Title: Bos taurus SNX6 Sorting nexin 6

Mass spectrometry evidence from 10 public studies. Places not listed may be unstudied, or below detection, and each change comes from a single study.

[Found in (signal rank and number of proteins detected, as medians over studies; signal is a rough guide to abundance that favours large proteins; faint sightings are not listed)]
* myoblasts  #380 of 4800 (1 study)
* kidney  #990 of 5200 (1 study)
* arcuate nucleus  #1100 of 4300 (1 study)
* testis  #1200 of 4400 (1 study)
* granulosa cells  #1200 of 4100 (1 study)
* blastocyst  #1200 of 2300 (1 study)
* submandibular gland  #1700 of 3100 (1 study)
* rumen epithelium  #1700 of 3000 (1 study)
* anterior pituitary  #2000 of 3800 (1 study)
* MDBK cells (Bos taurus with Caprine alphaherpesvirus 1)  #2000 of 3100 (1 study)
* MDBK cells  #2100 of 3100 (1 study)